**Mus musculus Cep250 (Centrosome-associated protein CEP250)**

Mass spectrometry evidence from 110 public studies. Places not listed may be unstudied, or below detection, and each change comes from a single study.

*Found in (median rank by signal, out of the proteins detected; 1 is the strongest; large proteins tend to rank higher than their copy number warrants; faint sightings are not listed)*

• kidney glomerulus [rank 510 of 8800 (1 study)]
• cortical GFP-negative cells [rank 630 of 3900 (2 studies, 240 to 1000)]
• monocytic MDSCs [rank 610 of 1900 (1 study)]
• Th17 cells [rank 1100 of 6000 (1 study)]
• CGR8 cells [rank 1200 of 6000 (1 study)]
• peritoneal mast cells [rank 1100 of 4700 (1 study)]
• induced regulatory T cells [rank 1100 of 3800 (1 study)]
• glomeruli [rank 2300 of 9700 (1 study)]
• reticulocytes [rank 1200 of 2500 (1 study)]
• fetal liver HSPCs [rank 1500 of 3800 (1 study)]
• Th2 cells [rank 2100 of 7200 (2 studies, 1900 to 2300)]
• naive CD4+ T cells [rank 1800 of 4500 (1 study)]
• spleen T cells [rank 1500 of 3300 (1 study)]
• spleen B cells [rank 2000 of 5900 (2 studies, 1800 to 2200)]
• CD4+ T cells [rank 2300 of 7100 (5 studies, 1900 to 5400)]
• mammary tumor cells [rank 1500 of 2700 (1 study)]
• B cells [rank 2400 of 6000 (3 studies, 2300 to 3400)]
• glomerulus [rank 2600 of 7400 (2 studies, 1200 to 4100)]
• mesangial cells [rank 1800 of 3500 (1 study)]
• microglia [rank 2600 of 7000 (5 studies, 430 to 3400)]
• peritoneal exudate cells [rank 2200 of 4700 (1 study)]
• forebrain [rank 2900 of 7600 (1 study)]
• astrocytes [rank 2800 of 6200 (1 study)]
• E0771 cells [rank 2800 of 6000 (1 study)]
• bone marrow inflammatory monocytes [rank 3000 of 6700 (1 study)]
• retina [rank 2200 of 3800 (2 studies, 1600 to 2900)]
• blood progenitor cells [rank 3300 of 8300 (1 study)]
• ML-1 cells [rank 3400 of 7100 (1 study)]
• activated splenocytes [rank 2800 of 5000 (1 study)]
• bone marrow-derived macrophages [rank 3200 of 6200 (5 studies, 840 to 4300)]
• cytotoxic T cells [rank 3300 of 6600 (5 studies, 2400 to 3600)]
• lymph node T cells [rank 3400 of 7000 (1 study)]
• activated CD4+ T cells [rank 2800 of 4600 (2 studies, 2700 to 2900)]
• lung [rank 3300 of 6300 (5 studies, 1700 to 6100)]
• CD8+ T cells [rank 3500 of 6700 (9 studies, middle half 2700 to 4300)]
• glomerular endothelial cells [rank 2700 of 4000 (1 study)]
• lung neutrophils [rank 2800 of 4200 (1 study)]
• embryonic stem cells [rank 3300 of 5500 (2 studies, 3100 to 3400)]
• mast cells [rank 3600 of 6600 (1 study)]
• bone marrow [rank 3700 of 6200 (1 study)]
• embryonic fibroblasts [rank 4200 of 7600 (2 studies, 3500 to 4800)]
• kidney [rank 3800 of 6000 (3 studies, 3000 to 6800)]
• femur [rank 3900 of 6200 (1 study)]
• B16-F10 cells [rank 4300 of 7400 (1 study)]
• spleen [rank 4400 of 7400 (6 studies, 1200 to 5800)]
• embryo head [rank 4400 of 7400 (1 study)]
• T cells [rank 4200 of 6800 (2 studies, 4100 to 4300)]
• lung tumor [rank 3800 of 5500 (1 study)]
• BMA3.1A7 cells [rank 3800 of 5500 (1 study)]
• brain [rank 3900 of 5800 (3 studies, 590 to 6200)]
• large intestine [rank 4400 of 7300 (1 study)]
• γδT17 cells [rank 4100 of 6100 (1 study)]
• pluripotent stem cells [rank 4400 of 7000 (1 study)]
• spinal cord macrophages [rank 4800 of 8400 (1 study)]
• cerebral cortex [rank 4300 of 6300 (1 study)]
• stomach [rank 4600 of 7100 (1 study)]
• MutuDC cells [rank 4500 of 6400 (1 study)]
• gonadal adipose tissue [rank 4500 of 6400 (1 study)]
• striatum [rank 5000 of 7800 (1 study)]
• fibroblasts [rank 5200 of 7900 (1 study)]
• testis [rank 5300 of 8300 (2 studies, 3900 to 6800)]
• liver [rank 5300 of 7800 (3 studies, 1700 to 7100)]

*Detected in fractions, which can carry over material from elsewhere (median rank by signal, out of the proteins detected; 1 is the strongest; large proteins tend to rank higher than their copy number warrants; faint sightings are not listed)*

• hippocampus, synaptic membranes [rank 580 of 2900 (1 study)]
• prefrontal cortex, synaptic membranes [rank 620 of 3100 (1 study)]
• embryonic stem cells, chromatin [rank 1400 of 7900 (1 study)]
• pluripotent stem cells, chromatin [rank 1200 of 5600 (1 study)]
• lung, nuclear extract [rank 1500 of 7400 (1 study)]

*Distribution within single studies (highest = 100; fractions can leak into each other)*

• mesangial cells 100, glomerular endothelial cells 48
• microglia 100, BV-2 cells 6, cultured microglia 3

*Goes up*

• MYCi361 vs untreated, both activated, in primary B cells from mouse lymph nodes: 1.6x (n=3)
• methyl beta-cyclodextrin (6 h) vs vehicle, in membrane fraction of bone marrow cells from INR leukemic mice cultured ex vivo: 1.7x (n=3)
• 4 weeks vs 1 week of age, in brain of C57BL/6J mice: 2.9x (n=9)
• Acly shRNA knockdown vs control, in mouse C3H10T1/2 cells: 1.8x (n=3)
• Lsd1 knockout vs wild type, in mouse CCE embryonic stem cells: 1.5x (n=4)
• day 4 neutrophils vs day 0 progenitors, control cells, in neutrophils differentiated from mouse Hoxb8 cells for 4 days vs mouse Hoxb8 cell-derived progenitors, before differentiation: 2.4x (n=3)
• Ube2h conditional knockout (Vav1-Cre) vs wild type, in sorted blood reticulocytes of mice: 1.5x (n=3)
• Maea conditional knockout (Vav1-Cre) vs wild type, in sorted blood reticulocytes of mice: 1.3x (n=2)

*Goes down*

• LPS + IL-4 stimulation vs naive, in primary B cells from mouse lymph nodes, activated in culture: 7.3x (n=3)
• activated vs naive, in primary B cells from mouse lymph nodes: 4.6x (n=3)
• LPS and IL-4 (24 h) vs naive, in CD19+ B cells sorted from lymph nodes of adult C57BL/6 mice: 4.4x (n=3)
• anti-CD40 (40 h) vs naive, in B cells purified from lymph nodes of adult C57BL/6 mice: 2.7x (n=3)
• anti-CD40 + IL-4 (40 h) vs naive, in B cells purified from lymph nodes of adult C57BL/6 mice: 7.3x (n=3)
• anti-IgM (40 h) vs naive, in B cells purified from lymph nodes of adult C57BL/6 mice: 6.1x (n=3)
• anti-IgM + anti-CD40 (40 h) vs naive, in B cells purified from lymph nodes of adult C57BL/6 mice: 6.1x (n=3); this study has 2 more such comparisons
• CD3/CD28 stimulation for 48 h vs not stimulated, Foxk1 knockout, in CD8+ T cells from wild-type mice: 2.1x (n=4)
• C. rodentium-attached vs non-attached cells, wild-type infection at 6 dpi, in EpCAM+ colonic epithelial cells sorted from distal colon of C57BL/6 mice: 1.8x (n=3)
• C. rodentium-attached vs non-attached cells, CRM12 infection at 6 dpi, in EpCAM+ colonic epithelial cells sorted from distal colon of C57BL/6 mice: 1.4x (n=3)
• CYLD-deficient vs wild-type, day 3 of reprogramming, in mouse embryonic fibroblasts and early iPSC colonies during reprogramming with Yamanaka factors: 2.3x (n=3)
• CYLD-deficient vs wild-type, day 4 of reprogramming, in mouse embryonic fibroblasts and early iPSC colonies during reprogramming with Yamanaka factors: 1.8x (n=3)
• wild-type LSD1 rescue vs Lsd1 knockout, in mouse CCE embryonic stem cells: 1.5x (n=4)
• catalytic-mutant LSD1 (A540E/K662A) rescue vs Lsd1 knockout, in mouse CCE embryonic stem cells: 1.7x (n=4)
• muscle-specific Taz knockout vs wild type, both on high-fat control diet, in gastrocnemius muscle of adult male mice: 1.5x (n=5)
• 4 weeks vs 1 week of age, in kidney of C57BL/6J mice: 1.8x (n=10)
• IgE and IL-4 vs untreated, in cultured primary mouse mast cells: 1.5x (n=4)
• IgE, IL-4 and IL-33 vs untreated, in cultured primary mouse mast cells: 1.6x (n=4)
• postnatal day 15 vs day 10, in oocytes isolated from mouse ovaries: quantified only in P10 (n=6)
• round spermatids vs late diplotene spermatocytes, in sorted male germ cells from mouse testis: 2x (n=3)
• cold (5 °C) vs thermoneutral (30 °C), 3 weeks, in subcutaneous white adipose tissue of male C57BL/6J mice: 1.6x (n=5)

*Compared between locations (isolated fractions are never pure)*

• cerebellum vs hippocampus, males, in Mus musculus synaptic membranes: 1.8x lower (n=4)
• GFP-positive interneurons vs GFP-negative cells, both from sham mice, in Mus musculus: 2.7x lower (n=6)
• kidney vs liver, ZT7, in Mus musculus nuclear extract: 1.8x higher (n=3)
• lung vs liver, ZT10, in Mus musculus nuclear extract: quantified only in Lung ZT10 (n=3)
• mesangial cells vs endothelial cells, in Mus musculus: 2.1x higher (n=5)
• outer nuclear layer vs photoreceptor segments, in control mice, in Mus musculus: 6.4x lower (n=6)

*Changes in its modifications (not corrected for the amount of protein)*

• T2304 phosphorylation (Q60952): dexamethasone vs untreated, both insulin-stimulated, in mouse 3T3-L1 adipocytes differentiated in culture: 4.4x lower (n=4)